Gallus gallus ATP1A2 (Sodium/potassium-transporting ATPase subunit alpha-2)

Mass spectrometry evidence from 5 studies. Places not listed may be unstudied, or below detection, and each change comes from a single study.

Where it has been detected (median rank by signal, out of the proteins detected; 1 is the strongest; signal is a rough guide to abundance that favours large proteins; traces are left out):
- brain: rank 160 of 6300 (1 study)
- egg vitelline membrane: rank 60 of 120 (1 study)
- breast muscle: rank 160 of 840 (2 studies, 130 to 190)

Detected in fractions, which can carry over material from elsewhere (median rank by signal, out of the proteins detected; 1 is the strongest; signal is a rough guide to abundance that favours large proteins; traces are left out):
- pectoralis major muscle, sarcoplasmic reticulum: rank 20 of 1700 (1 study)